Staphylococcus aureus Urease accessory protein UreE (ureE) [Q2FEK2]

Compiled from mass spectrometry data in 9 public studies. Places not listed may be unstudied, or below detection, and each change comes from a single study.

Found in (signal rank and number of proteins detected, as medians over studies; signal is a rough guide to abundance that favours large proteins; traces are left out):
  cultured cells  rank 900 of 1500 (7 studies, 120 to 1300)

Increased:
  ciprofloxacin-resistant vs ciprofloxacin-sensitive strain, both in TSB medium, in ciprofloxacin-resistant Staphylococcus aureus (strain NCTC 8325 background) vs ciprofloxacin-sensitive Staphylococcus aureus (strain NCTC 8325 background): 61x (n=3)
  6 h vs 3 h of growth, in cells of Staphylococcus aureus USA300 LAC grown in TSB: 2.6x (n=4)
  16 h vs 3 h of growth, in cells of Staphylococcus aureus USA300 LAC grown in TSB: 2.1x (n=4)
  6 h vs 3 h of growth, in secreted proteins from Staphylococcus aureus USA300 LAC cultures grown in TSB: 1.8x (n=4)
  16 h vs 3 h of growth, in secreted proteins from Staphylococcus aureus USA300 LAC cultures grown in TSB: 3.1x (n=4)
  cefazolin (16 µg/mL) vs untreated, in Staphylococcus aureus USA300 JE2 cultures in BHI broth: 2.5x (n=3)

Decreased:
  A549 cell infection environment vs TSB medium, in ciprofloxacin-resistant Staphylococcus aureus (strain NCTC 8325 background): 2.5x (n=3)
  monensin-resistant mutant 2 vs susceptible parent strain, in Staphylococcus aureus USA300 JE2 strains grown in Mueller-Hinton broth: 3.9x (n=2)
  monensin-resistant mutant 3 vs susceptible parent strain, in Staphylococcus aureus USA300 JE2 strains grown in Mueller-Hinton broth: 3.3x (n=2)
  monensin-resistant mutant 4 vs susceptible parent strain, in Staphylococcus aureus USA300 JE2 strains grown in Mueller-Hinton broth: 4.7x (n=2)
  500 µM 2,2-dipyridyl (6 h) vs untreated, in Staphylococcus aureus USA300 LAC wild-type cells grown in TSB: 4x (n=3)
  6 µM L15 (5 h) vs DMSO, in Staphylococcus aureus USA300 Lac (JE2) cells: 1.6x (n=4)
  70% TSB with 30% P. aeruginosa supernatant vs 100% TSB, evolved tcyA mutant strain, in Staphylococcus aureus JE2 evolved tcyA mutant cultures: 1.5x (n=3)